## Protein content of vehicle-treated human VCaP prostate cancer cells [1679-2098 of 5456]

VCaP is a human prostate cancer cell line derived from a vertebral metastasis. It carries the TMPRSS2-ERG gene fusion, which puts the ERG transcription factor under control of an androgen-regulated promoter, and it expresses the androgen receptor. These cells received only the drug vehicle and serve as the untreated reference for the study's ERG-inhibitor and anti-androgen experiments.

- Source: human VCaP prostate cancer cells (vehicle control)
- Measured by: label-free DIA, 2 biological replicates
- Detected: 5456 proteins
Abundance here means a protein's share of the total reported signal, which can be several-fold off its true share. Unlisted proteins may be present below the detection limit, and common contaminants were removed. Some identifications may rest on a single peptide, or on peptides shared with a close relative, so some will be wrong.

1679. LRRC40 [Q9H9A6]; 91 ppm
1680. CNBP [P62633]; 91 ppm
1681. CNOT11 [Q9UKZ1]; 91 ppm
1682. GLRX3 [O76003]; 91 ppm
1683. SMARCA2 [P51531]; 91 ppm
1684. CLPX [O76031]; 91 ppm
1685. CAPN2 [P17655]; 91 ppm
1686. CIAO2A [Q9H5X1]; 91 ppm
1687. BZW2/BZW1 [Q9Y6E2]; 91 ppm
1688. EDC4 [Q6P2E9]; 90 ppm
1689. IDI1 [Q13907]; 90 ppm
1690. COPS3 [Q9UNS2]; 90 ppm
1691. MRPS18A [Q9NVS2]; 89 ppm
1692. RAB11FIP1 [Q6WKZ4]; 89 ppm
1693. DNAJC9 [Q8WXX5]; 89 ppm
1694. PHF6 [Q8IWS0]; 89 ppm
1695. NUP98 [P52948]; 89 ppm
1696. MRPL17 [Q9NRX2]; 89 ppm
1697. GOLIM4 [O00461]; 89 ppm
1698. SNW1 [Q13573]; 89 ppm
1699. COPS8 [Q99627]; 89 ppm
1700. RMDN1 [Q96DB5]; 88 ppm
1701. TRIQK [Q629K1]; 88 ppm
1702. NAT10 [Q9H0A0]; 88 ppm
1703. BAG6 [P46379]; 88 ppm
1704. FUNDC2 [Q9BWH2]; 88 ppm
1705. YKT6 [O15498]; 88 ppm
1706. UBE3A [Q05086]; 88 ppm
1707. CHTOP [Q9Y3Y2]; 88 ppm
1708. PHF2/PHF8 [O75151]; 88 ppm
1709. L2HGDH [Q9H9P8]; 88 ppm
1710. POLR2E [P19388]; 88 ppm
1711. CYRIB [Q9NUQ9]; 88 ppm
1712. PRRC2A [P48634]; 88 ppm
1713. ACADVL [P49748]; 87 ppm
1714. RRP1 [P56182]; 87 ppm
1715. RRS1 [Q15050]; 87 ppm
1716. DCTN1 [Q14203]; 87 ppm
1717. LAMTOR3 [Q9UHA4]; 87 ppm
1718. KLC2 [Q9H0B6]; 87 ppm
1719. GATB [O75879]; 87 ppm
1720. DLG1 [Q12959]; 87 ppm
1721. MOB4 [Q9Y3A3]; 87 ppm
1722. MRPL1 [Q9BYD6]; 87 ppm
1723. PRRC1 [Q96M27]; 87 ppm
1724. PRXL2A [Q9BRX8]; 87 ppm
1725. SRP54 [P61011]; 87 ppm
1726. ENY2 [Q9NPA8]; 87 ppm
1727. IGFBP3 [P17936]; 87 ppm
1728. MRPL43 [Q8N983]; 87 ppm
1729. PNPT1 [Q8TCS8]; 87 ppm
1730. CLUH [O75153]; 87 ppm
1731. FUCA2 [Q9BTY2]; 87 ppm
1732. DDX54 [Q8TDD1]; 87 ppm
1733. SMC4 [Q9NTJ3]; 87 ppm
1734. GHITM [Q9H3K2]; 87 ppm
1735. CSNK1A1L/CSNK1A1 [Q8N752]; 86 ppm
1736. RPRD1A [Q96P16]; 86 ppm
1737. GIT2/GIT1 [Q14161]; 86 ppm
1738. SYAP1 [Q96A49]; 86 ppm
1739. CNP [P09543]; 86 ppm
1740. LIMCH1 [Q9UPQ0]; 86 ppm
1741. CAMK2D [Q13557]; 86 ppm
1742. RAB18 [Q9NP72]; 86 ppm
1743. FAM3C [Q92520]; 86 ppm
1744. CC2D1B [Q5T0F9]; 86 ppm
1745. CYB5B [O43169]; 86 ppm
1746. TIMM9 [Q9Y5J7]; 86 ppm
1747. QDPR [P09417]; 86 ppm
1748. PMM2 [O15305]; 86 ppm
1749. NAA11/NAA10 [Q9BSU3]; 85 ppm
1750. CMC2 [Q9NRP2]; 85 ppm
1751. PTP4A1/PTP4A2 [Q93096]; 85 ppm
1752. NCLN [Q969V3]; 85 ppm
1753. AIDA [Q96BJ3]; 85 ppm
1754. POLDIP3 [Q9BY77]; 85 ppm
1755. SERPINB6/SERPINB8 [P35237]; 85 ppm
1756. PDXDC1 [Q6P996]; 85 ppm
1757. NUDT8 [Q8WV74]; 84 ppm
1758. EMG1 [Q92979]; 84 ppm
1759. IGFBP2 [P18065]; 84 ppm
1760. F11R [Q9Y624]; 84 ppm
1761. RAB8B [Q92930]; 84 ppm
1762. GPX1 [P07203]; 84 ppm
1763. PPP4R3A [Q6IN85]; 84 ppm
1764. SCIN [Q9Y6U3]; 84 ppm
1765. OSTC [Q9NRP0]; 84 ppm
1766. GPD1L [Q8N335]; 84 ppm
1767. NDUFB1 [O75438]; 84 ppm
1768. CDC73 [Q6P1J9]; 84 ppm
1769. CDC34/UBE2R2 [P49427]; 84 ppm
1770. PPT1 [P50897]; 84 ppm
1771. TEX264 [Q9Y6I9]; 84 ppm
1772. ACAP1 [Q15027]; 84 ppm
1773. APPL2 [Q8NEU8]; 84 ppm
1774. ABCB6 [Q9NP58]; 84 ppm
1775. ARFIP2 [P53365]; 84 ppm
1776. SHMT1 [P34896]; 84 ppm
1777. STARD3NL [O95772]; 83 ppm
1778. NECTIN2 [Q92692]; 83 ppm
1779. NHLRC2 [Q8NBF2]; 83 ppm
1780. PCCB [P05166]; 83 ppm
1781. RPP30 [P78346]; 83 ppm
1782. WASL [O00401]; 83 ppm
1783. GLB1 [P16278]; 83 ppm
1784. BROX [Q5VW32]; 82 ppm
1785. MRPL24 [Q96A35]; 82 ppm
1786. ADD1 [P35611]; 82 ppm
1787. SNRPF [P62306]; 82 ppm
1788. PKN2 [Q16513]; 82 ppm
1789. DNAJC11 [Q9NVH1]; 82 ppm
1790. CYFIP1/CYFIP2 [Q7L576]; 82 ppm
1791. OSBPL8 [Q9BZF1]; 82 ppm
1792. TMED3 [Q9Y3Q3]; 82 ppm
1793. MRPL37 [Q9BZE1]; 82 ppm
1794. TJP1 [Q07157]; 82 ppm
1795. SCOC [Q9UIL1]; 82 ppm
1796. CENPV [Q7Z7K6]; 82 ppm
1797. NUP85 [Q9BW27]; 82 ppm
1798. UQCRH [P07919]; 82 ppm
1799. TKFC [Q3LXA3]; 82 ppm
1800. ANK3 [Q12955]; 82 ppm
1801. NFS1 [Q9Y697]; 81 ppm
1802. NOL6 [Q9H6R4]; 81 ppm
1803. UFL1 [O94874]; 81 ppm
1804. PPIL4 [Q8WUA2]; 81 ppm
1805. BPNT1 [O95861]; 81 ppm
1806. RFC3 [P40938]; 81 ppm
1807. FIP1L1 [Q6UN15]; 81 ppm
1808. ARPC5L [Q9BPX5]; 81 ppm
1809. ASPH [Q12797]; 81 ppm
1810. SHC1 [P29353]; 81 ppm
1811. TGM2 [P21980]; 81 ppm
1812. PREPL [Q4J6C6]; 81 ppm
1813. VAV2 [P52735]; 80 ppm
1814. MRPL27 [Q9P0M9]; 80 ppm
1815. MAD2L1 [Q13257]; 80 ppm
1816. MRPS9 [P82933]; 80 ppm
1817. PLRG1 [O43660]; 80 ppm
1818. RAB5A [P20339]; 80 ppm
1819. CTPS2 [Q9NRF8]; 80 ppm
1820. VPS51 [Q9UID3]; 80 ppm
1821. PRKCD [Q05655]; 80 ppm
1822. TES [Q9UGI8]; 80 ppm
1823. CYBC1 [Q9BQA9]; 80 ppm
1824. HARS1 [P12081]; 79 ppm
1825. LARP7 [Q4G0J3]; 79 ppm
1826. COPS7A [Q9UBW8]; 79 ppm
1827. CDKN2AIPNL [Q96HQ2]; 79 ppm
1828. IRF2BP2 [Q7Z5L9]; 79 ppm
1829. MRPS16 [Q9Y3D3]; 79 ppm
1830. SNX1 [Q13596]; 79 ppm
1831. PPP1R7 [Q15435]; 79 ppm
1832. ARFGEF2 [Q9Y6D5]; 79 ppm
1833. DIP2B [Q9P265]; 79 ppm
1834. WDR18 [Q9BV38]; 79 ppm
1835. POLR1A [O95602]; 79 ppm
1836. MRE11 [P49959]; 79 ppm
1837. AP3S1 [Q92572]; 79 ppm
1838. SYNJ2BP [P57105]; 78 ppm
1839. ANXA4 [P09525]; 78 ppm
1840. ACAD9 [Q9H845]; 78 ppm
1841. ZNF326 [Q5BKZ1]; 78 ppm
1842. SEPTIN10 [Q9P0V9]; 78 ppm
1843. TECR [Q9NZ01]; 78 ppm
1844. UBL4A [P11441]; 78 ppm
1845. POLR2C [P19387]; 78 ppm
1846. PAXX [Q9BUH6]; 78 ppm
1847. DNPH1 [O43598]; 78 ppm
1848. NDUFS5 [O43920]; 78 ppm
1849. PGRMC2 [O15173]; 78 ppm
1850. BOLA2 [Q9H3K6]; 78 ppm
1851. SRP72 [O76094]; 78 ppm
1852. AKR7A2 [O43488]; 78 ppm
1853. SLC16A1 [P53985]; 78 ppm
1854. UBA3 [Q8TBC4]; 78 ppm
1855. POLR1C [O15160]; 78 ppm
1856. CD2AP [Q9Y5K6]; 78 ppm
1857. ORC3 [Q9UBD5]; 78 ppm
1858. SUGP2 [Q8IX01]; 77 ppm
1859. SPIN1 [Q9Y657]; 77 ppm
1860. ARHGAP1 [Q07960]; 77 ppm
1861. XPO7 [Q9UIA9]; 77 ppm
1862. CNN3 [Q15417]; 77 ppm
1863. BAD [Q92934]; 77 ppm
1864. RAB39A [Q14964]; 77 ppm
1865. SERPINH1 [P50454]; 77 ppm
1866. SLC35A4 [L0R6Q1]; 77 ppm
1867. CARHSP1 [Q9Y2V2]; 77 ppm
1868. NGLY1 [Q96IV0]; 77 ppm
1869. DARS2 [Q6PI48]; 77 ppm
1870. TMED5 [Q9Y3A6]; 77 ppm
1871. NUP133 [Q8WUM0]; 77 ppm
1872. POLD2 [P49005]; 77 ppm
1873. RDH13 [Q8NBN7]; 77 ppm
1874. HMGA1 [P17096]; 76 ppm
1875. NCAPH [Q15003]; 76 ppm
1876. CUL4B [Q13620]; 76 ppm
1877. MRPS23 [Q9Y3D9]; 76 ppm
1878. NUDT3 [O95989]; 76 ppm
1879. CTSF [Q9UBX1]; 76 ppm
1880. VCL [P18206]; 76 ppm
1881. DDX52 [Q9Y2R4]; 76 ppm
1882. CSK [P41240]; 76 ppm
1883. MAGED2 [Q9UNF1]; 76 ppm
1884. RBM26 [Q5T8P6]; 76 ppm
1885. LSM4 [Q9Y4Z0]; 75 ppm
1886. METTL1 [Q9UBP6]; 75 ppm
1887. MON2 [Q7Z3U7]; 75 ppm
1888. IRS2 [Q9Y4H2]; 75 ppm
1889. CRK [P46108]; 75 ppm
1890. PRRC2C [Q9Y520]; 75 ppm
1891. EIF2AK2 [P19525]; 75 ppm
1892. AP3D1 [O14617]; 75 ppm
1893. KCT2 [Q8NC54]; 75 ppm
1894. EBNA1BP2 [Q99848]; 75 ppm
1895. EHD1/EHD3 [Q9H4M9]; 75 ppm
1896. RRM2B [Q7LG56]; 75 ppm
1897. GIGYF2 [Q6Y7W6]; 75 ppm
1898. ATP6V1G1 [O75348]; 75 ppm
1899. ASF1B/ASF1A [Q9NVP2]; 75 ppm
1900. GLG1 [Q92896]; 75 ppm
1901. CBX1 [P83916]; 75 ppm
1902. CSTF2T/CSTF2 [Q9H0L4]; 75 ppm
1903. PRCP [P42785]; 75 ppm
1904. IRGQ [Q8WZA9]; 75 ppm
1905. MIEN1 [Q9BRT3]; 75 ppm
1906. ADH5 [P11766]; 74 ppm
1907. CZIB [Q9NWV4]; 74 ppm
1908. TOMM34 [Q15785]; 74 ppm
1909. UBE2T [Q9NPD8]; 74 ppm
1910. WDR82 [Q6UXN9]; 74 ppm
1911. SNAP23 [O00161]; 74 ppm
1912. MRPL58 [Q14197]; 74 ppm
1913. TRMT61A [Q96FX7]; 74 ppm
1914. METTL14 [Q9HCE5]; 74 ppm
1915. RANBP3 [Q9H6Z4]; 74 ppm
1916. BACC1 [Q8IXM2]; 74 ppm
1917. ABCF3 [Q9NUQ8]; 74 ppm
1918. ZCRB1 [Q8TBF4]; 74 ppm
1919. ASF1A [Q9Y294]; 74 ppm
1920. SETX [Q7Z333]; 74 ppm
1921. NXF1 [Q9UBU9]; 73 ppm
1922. NDUFAF4 [Q9P032]; 73 ppm
1923. BAZ1B [Q9UIG0]; 73 ppm
1924. VPS45 [Q9NRW7]; 73 ppm
1925. ENOPH1 [Q9UHY7]; 73 ppm
1926. HSD17B8 [Q92506]; 73 ppm
1927. SEC13 [P55735]; 73 ppm
1928. EMC1 [Q8N766]; 73 ppm
1929. CUL5 [Q93034]; 73 ppm
1930. BRD4 [O60885]; 73 ppm
1931. CKAP5 [Q14008]; 73 ppm
1932. STX7 [O15400]; 73 ppm
1933. SPCS2 [Q15005]; 73 ppm
1934. UCHL3 [P15374]; 73 ppm
1935. MRM3 [Q9HC36]; 73 ppm
1936. LXN [Q9BS40]; 72 ppm
1937. HSPH1 [Q92598]; 72 ppm
1938. ZW10 [O43264]; 72 ppm
1939. CLN6 [Q9NWW5]; 72 ppm
1940. PUM1/PUM2 [Q14671]; 72 ppm
1941. DDX18 [Q9NVP1]; 72 ppm
1942. NLN [Q9BYT8]; 72 ppm
1943. LSM6 [P62312]; 72 ppm
1944. SI [P14410]; 72 ppm
1945. RPS6KA6/RPS6KA1/RPS6KA3/… [Q9UK32]; 72 ppm
1946. TRIM33 [Q9UPN9]; 72 ppm
1947. FAM162A [Q96A26]; 72 ppm
1948. OCIAD2 [Q56VL3]; 72 ppm
1949. MRPL19 [P49406]; 72 ppm
1950. VRK1 [Q99986]; 72 ppm
1951. YBX3 [P16989]; 72 ppm
1952. TNPO2 [O14787]; 72 ppm
1953. GCLC [P48506]; 72 ppm
1954. ARMC1 [Q9NVT9]; 71 ppm
1955. NUP88 [Q99567]; 71 ppm
1956. TIAL1 [Q01085]; 71 ppm
1957. ATAD1 [Q8NBU5]; 71 ppm
1958. LYRM7 [Q5U5X0]; 71 ppm
1959. HGD [Q93099]; 71 ppm
1960. UNC45A [Q9H3U1]; 71 ppm
1961. MRPS15 [P82914]; 71 ppm
1962. AK5/AK1 [Q9Y6K8]; 71 ppm
1963. PREP [P48147]; 71 ppm
1964. SLC25A18/SLC25A22 [Q9H1K4]; 71 ppm
1965. METAP2 [P50579]; 71 ppm
1966. GCDH [Q92947]; 71 ppm
1967. GMPPA [Q96IJ6]; 71 ppm
1968. SNAP29 [O95721]; 71 ppm
1969. TMOD3 [Q9NYL9]; 71 ppm
1970. ERG [P11308]; 70 ppm
1971. PEA15 [Q15121]; 70 ppm
1972. CLPTM1 [O96005]; 70 ppm
1973. PPP1R10 [Q96QC0]; 70 ppm
1974. SGPL1 [O95470]; 70 ppm
1975. MPDU1 [O75352]; 70 ppm
1976. ZMYM4 [Q5VZL5]; 70 ppm
1977. PPP1R12A [O14974]; 70 ppm
1978. TDP2 [O95551]; 70 ppm
1979. MRPL49 [Q13405]; 70 ppm
1980. GLTP [Q9NZD2]; 70 ppm
1981. UBLCP1 [Q8WVY7]; 70 ppm
1982. CPSF3 [Q9UKF6]; 70 ppm
1983. SQSTM1 [Q13501]; 70 ppm
1984. PFDN4 [Q9NQP4]; 70 ppm
1985. MCAT [Q8IVS2]; 70 ppm
1986. SDF4 [Q9BRK5]; 70 ppm
1987. RHEB [Q15382]; 70 ppm
1988. SMC2 [O95347]; 70 ppm
1989. EMC7 [Q9NPA0]; 70 ppm
1990. ABCD3 [P28288]; 70 ppm
1991. BCL2L1 [Q07817]; 70 ppm
1992. ABI2 [Q9NYB9]; 70 ppm
1993. MBOAT2 [Q6ZWT7]; 70 ppm
1994. IDE [P14735]; 70 ppm
1995. DNM2 [P50570]; 69 ppm
1996. POLDIP2 [Q9Y2S7]; 69 ppm
1997. TDRD1 [Q9BXT4]; 69 ppm
1998. GPR107 [Q5VW38]; 69 ppm
1999. BCKDHA [P12694]; 69 ppm
2000. TMSB10 [P63313]; 69 ppm
2001. RAB20 [Q9NX57]; 69 ppm
2002. AGTRAP [Q6RW13]; 69 ppm
2003. FARP1 [Q9Y4F1]; 69 ppm
2004. CNIH4 [Q9P003]; 69 ppm
2005. DHRS4L1/DHRS4 [P0CG22]; 69 ppm
2006. TAF1/TAF1L [P21675]; 69 ppm, found in 1 of 2
2007. CWH43 [Q9H720]; 69 ppm
2008. MTA1 [Q13330]; 69 ppm
2009. BLVRB [P30043]; 69 ppm
2010. SPRYD4 [Q8WW59]; 69 ppm
2011. GTF3C4 [Q9UKN8]; 69 ppm
2012. CPSF1 [Q10570]; 69 ppm
2013. FUCA1 [P04066]; 69 ppm
2014. RANBP6/IPO5 [O60518]; 69 ppm
2015. VPS52 [Q8N1B4]; 69 ppm
2016. IGF1R [P08069]; 69 ppm
2017. CTR9 [Q6PD62]; 68 ppm
2018. HTATSF1 [O43719]; 68 ppm
2019. AQR [O60306]; 68 ppm
2020. DPAGT1 [Q9H3H5]; 68 ppm
2021. PPP2R5E [Q16537]; 68 ppm
2022. LRBA [P50851]; 68 ppm
2023. NUP210 [Q8TEM1]; 68 ppm
2024. YY1 [P25490]; 68 ppm
2025. ACADSB [P45954]; 68 ppm
2026. CLPB [Q9H078]; 68 ppm
2027. ERO1A [Q96HE7]; 68 ppm
2028. TMEM11 [P17152]; 68 ppm
2029. MAP2K2/MAP2K1 [P36507]; 68 ppm
2030. SUCLA2 [Q9P2R7]; 68 ppm
2031. SPINDOC [Q9BUA3]; 68 ppm
2032. HGH1 [Q9BTY7]; 68 ppm
2033. ZNF428 [Q96B54]; 68 ppm
2034. NCSTN [Q92542]; 68 ppm
2035. FKBP10 [Q96AY3]; 68 ppm
2036. TIMM50 [Q3ZCQ8]; 68 ppm
2037. ABI1 [Q8IZP0]; 67 ppm
2038. SERF2 [P84101]; 67 ppm
2039. RAB9A [P51151]; 67 ppm
2040. RANBP2 [P49792]; 67 ppm
2041. ZFR [Q96KR1]; 67 ppm
2042. COA3 [Q9Y2R0]; 67 ppm
2043. NUSAP1 [Q9BXS6]; 67 ppm
2044. ZC3H14 [Q6PJT7]; 67 ppm
2045. RGS10 [O43665]; 67 ppm
2046. IPO9 [Q96P70]; 67 ppm
2047. DRG2 [P55039]; 67 ppm
2048. RMDN3 [Q96TC7]; 67 ppm
2049. MAGT1 [Q9H0U3]; 67 ppm
2050. MTARC1 [Q5VT66]; 67 ppm
2051. UBTF [P17480]; 67 ppm
2052. MTCL2 [O94964]; 67 ppm
2053. RAD21 [O60216]; 66 ppm
2054. LIG3 [P49916]; 66 ppm
2055. SLC27A3 [Q5K4L6]; 66 ppm
2056. GALE [Q14376]; 66 ppm
2057. TMEM70 [Q9BUB7]; 66 ppm
2058. SYVN1 [Q86TM6]; 66 ppm
2059. CDIPT [O14735]; 66 ppm
2060. LIPA [P38571]; 66 ppm
2061. DPYSL3 [Q14195]; 66 ppm
2062. NOMO1/NOMO3/NOMO2 [Q15155]; 66 ppm
2063. WDR33 [Q9C0J8]; 66 ppm
2064. COASY [Q13057]; 66 ppm
2065. IWS1 [Q96ST2]; 66 ppm
2066. CLGN [O14967]; 66 ppm
2067. UROD [P06132]; 66 ppm
2068. HMGCL [P35914]; 66 ppm
2069. CANT1 [Q8WVQ1]; 66 ppm
2070. HAT1 [O14929]; 66 ppm
2071. DNAJA3 [Q96EY1]; 66 ppm
2072. BNIP2 [Q12982]; 66 ppm
2073. PYCR3 [Q53H96]; 66 ppm
2074. SCAMP2 [O15127]; 66 ppm
2075. SMARCA1/SMARCA5 [P28370]; 65 ppm
2076. RHOT2 [Q8IXI1]; 65 ppm
2077. FAHD1 [Q6P587]; 65 ppm
2078. KIFBP [Q96EK5]; 65 ppm
2079. NELFB [Q8WX92]; 65 ppm
2080. EPPK1 [P58107]; 65 ppm
2081. MLH1 [P40692]; 65 ppm
2082. NDUFV3 [P56181]; 65 ppm
2083. RXRA/RXRG/RXRB [P19793]; 65 ppm
2084. LIG1 [P18858]; 65 ppm
2085. ENO3 [P13929]; 65 ppm
2086. OPA3 [Q9H6K4]; 65 ppm
2087. PLD3 [Q8IV08]; 65 ppm
2088. FLAD1 [Q8NFF5]; 65 ppm
2089. NDUFS7 [O75251]; 65 ppm
2090. MRPL34 [Q9BQ48]; 65 ppm
2091. PPCS [Q9HAB8]; 64 ppm
2092. MAPK4/MAPK6/MAPK3/… [P31152]; 64 ppm
2093. FDX1 [P10109]; 64 ppm
2094. PAIP1 [Q9H074]; 64 ppm
2095. CHID1 [Q9BWS9]; 64 ppm
2096. SEH1L [Q96EE3]; 64 ppm
2097. TNKS1BP1 [Q9C0C2]; 64 ppm
2098. RBM42 [Q9BTD8]; 64 ppm